# Human pancreatic stellate cell secretome: PDGF receptor inhibitor crenolanib versus PDGF-BB stimulation

Human pancreatic stellate cells were either stimulated with recombinant PDGF-BB or treated with crenolanib, and proteins in the conditioned medium were compared. Crenolanib is a tyrosine kinase inhibitor of the PDGF receptors (and FLT3). The comparison therefore contrasts ligand-driven PDGF receptor signalling with pharmacological blockade of that receptor.

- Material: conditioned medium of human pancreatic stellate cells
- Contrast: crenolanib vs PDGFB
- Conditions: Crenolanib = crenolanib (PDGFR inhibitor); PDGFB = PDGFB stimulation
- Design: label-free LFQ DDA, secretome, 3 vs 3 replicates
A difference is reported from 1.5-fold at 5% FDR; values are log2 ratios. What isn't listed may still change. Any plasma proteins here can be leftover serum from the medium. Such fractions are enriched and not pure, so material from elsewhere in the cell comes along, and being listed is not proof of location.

Of 990 proteins compared, 82 were higher and 112 lower in “Crenolanib” than in “PDGFB”.

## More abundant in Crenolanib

| Gene | Description | Log2 fold change | Replicates agreeing |
| --- | --- | --- | --- |
| ADAMTS5 | A disintegrin and metalloproteinase with thrombospondin motifs 5 | +2.0 | 3/3 |
| PIK3IP1 | Phosphoinositide-3-kinase-interacting protein 1 | +2.0 | 3/3 |
| SELENOP | Selenoprotein P | +1.8 | 3/3 |
| ANGPTL2 | Angiopoietin-related protein 2 | +1.7 | 3/3 |
| PDGFD | Platelet-derived growth factor D | +1.6 | 3/3 |
| RARRES2 | Retinoic acid receptor responder protein 2 | +1.6 | 3/3 |
| SMPDL3A | Cyclic GMP-AMP phosphodiesterase SMPDL3A | +1.6 | 3/3 |
| MASP1 | Mannan-binding lectin serine protease 1 | +1.4 | 3/3 |
| SULF2 | Extracellular sulfatase Sulf-2 | +1.4 | 3/3 |
| ANG | Angiogenin | +1.2 | 3/3 |
| RNASE4 | Ribonuclease 4 | +1.1 | 3/3 |
| LAMB2 | Laminin subunit beta-2 | +1.1 | 3/3 |
| CHST12 | Carbohydrate sulfotransferase 12 | +1.1 | 3/3 |
| FGF7 | Fibroblast growth factor 7 | +1.0 | 3/3 |
| SNRPD3 | Small nuclear ribonucleoprotein Sm D3 | +1.0 | 3/3 |
| TCN2 | Transcobalamin-2 | +1.0 | 3/3 |
| CANT1 | Soluble calcium-activated nucleotidase 1 | +1.0 | 3/3 |
| HNRNPA2B1 | Heterogeneous nuclear ribonucleoproteins A2/B1 | +1.0 | 3/3 |
| CFD | Complement factor D | +0.9 | 3/3 |
| TP53I3 | Quinone oxidoreductase PIG3 | +0.9 | 3/3 |
| APOD | Apolipoprotein D | +0.9 | 3/3 |
| H2AC14/H2AC12/H2AJ/… | Histone H2A type 1-J | +0.9 | 3/3 |
| CTSK | Cathepsin K | +0.9 | 3/3 |
| TNXB | Tenascin-X | +0.8 | 3/3 |
| FKBP2 | Peptidyl-prolyl cis-trans isomerase FKBP2 | +0.8 | 3/3 |
| CTSF | Cathepsin F | +0.8 | 3/3 |
| PSMB7 | Proteasome subunit beta type-7 | +0.8 | 3/3 |
| CAT | Catalase | +0.8 | 2/2 |
| PSMA3 | Proteasome subunit alpha type-3 | +0.8 | 3/3 |
| GOT2 | Aspartate aminotransferase, mitochondrial | +0.8 | 3/3 |
| SMOC1 | SPARC-related modular calcium-binding protein 1 | +0.8 | 3/3 |
| H6PD | GDH/6PGL endoplasmic bifunctional protein | +0.8 | 2/2 |
| ILF3 | Interleukin enhancer-binding factor 3 | +0.8 | 3/3 |
| H1-5 | Histone H1.5 | +0.8 | 3/3 |
| CRISPLD2 | Cysteine-rich secretory protein LCCL domain-containing 2 | +0.8 | 3/3 |
| PPIC | Peptidyl-prolyl cis-trans isomerase C | +0.8 | 3/3 |
| CAPRIN1 | Caprin-1 | +0.8 | 2/2 |
| APOE | Apolipoprotein E | +0.8 | 3/3 |
| PRDX4 | Peroxiredoxin-4 | +0.8 | 3/3 |
| H1-2/H1-4/H1-3 | Histone H1.2 | +0.8 | 3/3 |
| RCN2 | Reticulocalbin-2 | +0.8 | 3/3 |
| MESD | LRP chaperone MESD | +0.7 | 3/3 |
| GASK1B | Golgi-associated kinase 1B | +0.7 | 3/3 |
| FUCA1 | Tissue alpha-L-fucosidase | +0.7 | 3/3 |
| SELENOF | Selenoprotein F | +0.7 | 3/3 |
| ANTXR1 | Anthrax toxin receptor 1 | +0.7 | 3/3 |
| PSMA4 | Proteasome subunit alpha type-4 | +0.7 | 3/3 |
| RPL12 | Large ribosomal subunit protein uL11 | +0.7 | 3/3 |
| LMNA | Prelamin-A/C | +0.7 | 3/3 |
| LTBP4 | Latent-transforming growth factor beta-binding protein 4 | +0.7 | 3/3 |
| DUT | Deoxyuridine 5'-triphosphate nucleotidohydrolase, mitochondrial | +0.7 | 3/3 |
| CPE | Carboxypeptidase E | +0.7 | 3/3 |
| P4HA1 | Prolyl 4-hydroxylase subunit alpha-1 | +0.7 | 3/3 |
| PRDX1 | Peroxiredoxin-1 | +0.7 | 3/3 |
| BOLA2 | BolA-like protein 2 | +0.7 | 2/2 |
| RPS27A | Ubiquitin-ribosomal protein eS31 fusion protein | +0.7 | 3/3 |
| TNC | Tenascin | +0.7 | 3/3 |
| NCL | Nucleolin | +0.7 | 3/3 |
| DCN | Decorin | +0.7 | 3/3 |
| RPL36 | Large ribosomal subunit protein eL36 | +0.7 | 3/3 |
| SET/SETSIP | Protein SET | +0.7 | 3/3 |
| LGALS1 | Galectin-1 | +0.7 | 3/3 |
| DLD | Dihydrolipoyl dehydrogenase, mitochondrial | +0.7 | 3/3 |
| FBLN2 | Fibulin-2 | +0.7 | 3/3 |
| HSPG2 | Basement membrane-specific heparan sulfate proteoglycan core protein | +0.6 | 3/3 |
| COL4A2 | Collagen alpha-2(IV) chain | +0.6 | 3/3 |
| FKBP7 | Peptidyl-prolyl cis-trans isomerase FKBP7 | +0.6 | 3/3 |
| COL1A1 | Collagen alpha-1(I) chain | +0.6 | 3/3 |
| TKT | Transketolase | +0.6 | 3/3 |
| COL14A1 | Collagen alpha-1(XIV) chain | +0.6 | 3/3 |
| RPL13 | Large ribosomal subunit protein eL13 | +0.6 | 3/3 |
| ADAM15 | Disintegrin and metalloproteinase domain-containing protein 15 | +0.6 | 3/3 |
| HSP90B1 | Endoplasmin | +0.6 | 3/3 |
| ADA | Adenosine deaminase | +0.6 | 3/3 |
| SMPD1 | Sphingomyelin phosphodiesterase | +0.6 | 3/3 |
| HNRNPA1/HNRNPA1L3/HNRNPA1L2 | Heterogeneous nuclear ribonucleoprotein A1 | +0.6 | 3/3 |
| H2BC13/H2BC14/H2BC15/… | Histone H2B type 1-L | +0.6 | 3/3 |
| COL16A1 | Collagen alpha-1(XVI) chain | +0.6 | 3/3 |
| HNRNPC | Heterogeneous nuclear ribonucleoproteins C1/C2 | +0.6 | 3/3 |

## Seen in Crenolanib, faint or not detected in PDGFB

| Gene name | Description | Replicates detected |
| --- | --- | --- |
| PDGFRA | Platelet-derived growth factor receptor alpha | 3/3 |
| IGFBP1 | Insulin-like growth factor-binding protein 1 | 3/3 |
| RBMX | RNA-binding motif protein, X chromosome | 3/3 |

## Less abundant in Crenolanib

| Gene | Protein name | Log2 fold change | Replicates agreeing |
| --- | --- | --- | --- |
| STC1 | Stanniocalcin-1 | -3.7 | 3/3 |
| SCG2 | Secretogranin-2 | -2.9 | 2/2 |
| SLC39A10 | Zinc transporter ZIP10 | -2.2 | 3/3 |
| ITGB1 | Integrin beta-1 | -2.1 | 3/3 |
| PROCR | Endothelial protein C receptor | -2.1 | 3/3 |
| PTK7 | Inactive tyrosine-protein kinase 7 | -2.0 | 3/3 |
| SEMA7A | Semaphorin-7A | -1.7 | 3/3 |
| CA12 | Carbonic anhydrase 12 | -1.7 | 3/3 |
| SDC4 | Syndecan-4 | -1.7 | 3/3 |
| ALCAM | CD166 antigen | -1.7 | 3/3 |
| PTX3 | Pentraxin-related protein PTX3 | -1.7 | 3/3 |
| GDF15 | Growth/differentiation factor 15 | -1.6 | 3/3 |
| SLC1A5 | Neutral amino acid transporter B(0) | -1.6 | 2/2 |
| IFI30 | Gamma-interferon-inducible lysosomal thiol reductase | -1.5 | 3/3 |
| ISLR | Immunoglobulin superfamily containing leucine-rich repeat protein | -1.5 | 3/3 |
| VEGFC | Vascular endothelial growth factor C | -1.5 | 3/3 |
| CCN1 | CCN family member 1 | -1.5 | 3/3 |
| ROBO1 | Roundabout homolog 1 | -1.4 | 3/3 |
| PCDHGC3 | Protocadherin gamma-C3 | -1.4 | 2/2 |
| PCDH18 | Protocadherin-18 | -1.3 | 2/2 |
| CSPG4 | Chondroitin sulfate proteoglycan 4 | -1.3 | 3/3 |
| CCN2 | CCN family member 2 | -1.3 | 3/3 |
| PGK1 | Phosphoglycerate kinase 1 | -1.3 | 3/3 |
| ITGA5 | Integrin alpha-5 | -1.2 | 3/3 |
| PCDHGA12 | Protocadherin gamma-A12 | -1.2 | 3/3 |
| PLAT | Tissue-type plasminogen activator | -1.2 | 3/3 |
| PDCD6IP | Programmed cell death 6-interacting protein | -1.1 | 3/3 |
| VASN | Vasorin | -1.1 | 3/3 |
| PLAUR | Urokinase plasminogen activator surface receptor | -1.1 | 3/3 |
| THBS2 | Thrombospondin-2 | -1.1 | 3/3 |
| CHI3L1 | Chitinase-3-like protein 1 | -1.1 | 3/3 |
| PRNP | Major prion protein | -1.1 | 3/3 |
| GAPDH | Glyceraldehyde-3-phosphate dehydrogenase | -1.1 | 3/3 |
| CLIC1 | Chloride intracellular channel protein 1 | -1.1 | 3/3 |
| ULBP2 | UL16-binding protein 2 | -1.1 | 3/3 |
| PDGFC | Platelet-derived growth factor C | -1.1 | 2/2 |
| OAF | Out at first protein homolog | -1.1 | 3/3 |
| CD248 | Endosialin | -1.0 | 3/3 |
| LDLR | Low-density lipoprotein receptor | -1.0 | 3/3 |
| MXRA8 | Matrix remodeling-associated protein 8 | -1.0 | 3/3 |
| ETF1 | Eukaryotic peptide chain release factor subunit 1 | -1.0 | 3/3 |
| CD81 | CD81 antigen | -1.0 | 3/3 |
| TNFAIP6 | Tumor necrosis factor-inducible gene 6 protein | -0.9 | 3/3 |
| NRCAM | Neuronal cell adhesion molecule | -0.9 | 3/3 |
| ADAM19 | Disintegrin and metalloproteinase domain-containing protein 19 | -0.9 | 3/3 |
| CLIC4 | Chloride intracellular channel protein 4 | -0.9 | 3/3 |
| CTSL | Procathepsin L | -0.9 | 3/3 |
| INHBA | Inhibin beta A chain | -0.9 | 3/3 |
| SARS1 | Serine--tRNA ligase, cytoplasmic | -0.9 | 2/2 |
| GPC1 | Glypican-1 | -0.9 | 3/3 |
| IGFBP5 | Insulin-like growth factor-binding protein 5 | -0.9 | 3/3 |
| ADH5 | Alcohol dehydrogenase class-3 | -0.9 | 3/3 |
| NBL1 | Neuroblastoma suppressor of tumorigenicity 1 | -0.8 | 3/3 |
| PSAP | Prosaposin | -0.8 | 3/3 |
| TWSG1 | Twisted gastrulation protein homolog 1 | -0.8 | 3/3 |
| DCBLD2 | Discoidin, CUB and LCCL domain-containing protein 2 | -0.8 | 3/3 |
| GM2A | Ganglioside GM2 activator | -0.8 | 3/3 |
| CRIM1 | Cysteine-rich motor neuron 1 protein | -0.8 | 3/3 |
| SPON2 | Spondin-2 | -0.8 | 3/3 |
| PPT1 | Palmitoyl-protein thioesterase 1 | -0.8 | 3/3 |
| TIMP4 | Metalloproteinase inhibitor 4 | -0.8 | 2/2 |
| MMP14 | Matrix metalloproteinase-14 | -0.8 | 3/3 |
| PA2G4 | Proliferation-associated protein 2G4 | -0.8 | 2/2 |
| PGD | 6-phosphogluconate dehydrogenase, decarboxylating | -0.8 | 3/3 |
| UBE2L3/UBE2L5 | Ubiquitin-conjugating enzyme E2 L3 | -0.8 | 3/3 |
| CHST11 | Carbohydrate sulfotransferase 11 | -0.8 | 3/3 |
| RGMB | Repulsive guidance molecule B | -0.8 | 3/3 |
| FASN | Fatty acid synthase | -0.8 | 3/3 |
| SCG5 | Neuroendocrine protein 7B2 | -0.8 | 3/3 |
| BGN | Biglycan | -0.8 | 3/3 |
| COX6B1 | Cytochrome c oxidase subunit 6B1 | -0.8 | 3/3 |
| NRP1 | Neuropilin-1 | -0.8 | 3/3 |
| ADAM17 | Disintegrin and metalloproteinase domain-containing protein 17 | -0.8 | 3/3 |
| SCUBE3 | Signal peptide, CUB and EGF-like domain-containing protein 3 | -0.8 | 3/3 |
| ARF1/ARF3 | ADP-ribosylation factor 1 | -0.8 | 2/2 |
| GLA | Alpha-galactosidase A | -0.8 | 3/3 |
| MRC2 | C-type mannose receptor 2 | -0.7 | 3/3 |
| PTPRK | Receptor-type tyrosine-protein phosphatase kappa | -0.7 | 3/3 |
| LRRC17 | Leucine-rich repeat-containing protein 17 | -0.7 | 3/3 |
| ATP6AP1 | V-type proton ATPase subunit S1 | -0.7 | 3/3 |
| CAPZA2 | F-actin-capping protein subunit alpha-2 | -0.7 | 3/3 |
| HLA-A | HLA class I histocompatibility antigen, A alpha chain | -0.7 | 3/3 |
| GPC6 | Glypican-6 | -0.7 | 3/3 |
| NRP2 | Neuropilin-2 | -0.7 | 3/3 |
| VCAN | Versican core protein | -0.7 | 3/3 |
| LAYN | Layilin | -0.7 | 3/3 |
| CDH11 | Cadherin-11 | -0.7 | 3/3 |
| LTBP3 | Latent-transforming growth factor beta-binding protein 3 | -0.7 | 3/3 |
| CSF1 | Macrophage colony-stimulating factor 1 | -0.7 | 3/3 |
| SLIT2 | Slit homolog 2 protein | -0.7 | 3/3 |
| GDF6 | Growth/differentiation factor 6 | -0.7 | 3/3 |
| SLC3A2 | Amino acid transporter heavy chain SLC3A2 | -0.7 | 3/3 |
| FSCN1 | Fascin | -0.6 | 3/3 |
| NUCB2 | Nucleobindin-2 | -0.6 | 3/3 |
| EEF1A1P5/EEF1A1/EEF1A2 | Putative elongation factor 1-alpha-like 3 | -0.6 | 3/3 |
| NECTIN2 | Nectin-2 | -0.6 | 3/3 |
| PTPRG | Receptor-type tyrosine-protein phosphatase gamma | -0.6 | 3/3 |
| LTBP1 | Latent-transforming growth factor beta-binding protein 1 | -0.6 | 3/3 |
| NAP1L1 | Nucleosome assembly protein 1-like 1 | -0.6 | 3/3 |
| CCN4 | CCN family member 4 | -0.6 | 3/3 |
| DSTN | Destrin | -0.6 | 3/3 |
| RAN | GTP-binding nuclear protein Ran | -0.6 | 3/3 |
| PPP1CA | Serine/threonine-protein phosphatase PP1-alpha catalytic subunit | -0.6 | 3/3 |
| CLEC11A | C-type lectin domain family 11 member A | -0.6 | 3/3 |
| QPCT | Glutaminyl-peptide cyclotransferase | -0.6 | 3/3 |
| NOTCH3 | Neurogenic locus notch homolog protein 3 | -0.6 | 3/3 |
| RACK1 | Small ribosomal subunit protein RACK1 | -0.6 | 2/2 |

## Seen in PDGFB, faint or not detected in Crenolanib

| Gene name | Protein name | Replicates detected |
| --- | --- | --- |
| TNFRSF12A | Tumor necrosis factor receptor superfamily member 12A | 3/3 |
| ADAMTS4 | A disintegrin and metalloproteinase with thrombospondin motifs 4 | 3/3 |
| PCDH9 | Protocadherin-9 | 3/3 |
| CXCL1 | Growth-regulated alpha protein | 3/3 |
| FLRT2 | Leucine-rich repeat transmembrane protein FLRT2 | 3/3 |

Crenolanib-treated cells release much less stanniocalcin-1, secretogranin-2, VEGF-C, CCN1, CCN2, PTX3 and GDF15. The shed ectodomains of several membrane proteins, such as integrin beta-1, PTK7, syndecan-4 and ALCAM, are also lower. PDGF receptor alpha was detected only with crenolanib, and PIK3IP1, PDGF-D and FGF7 are higher. Because the two groups differ in both ligand and inhibitor, the changes combine loss of PDGF-BB stimulation with receptor blockade.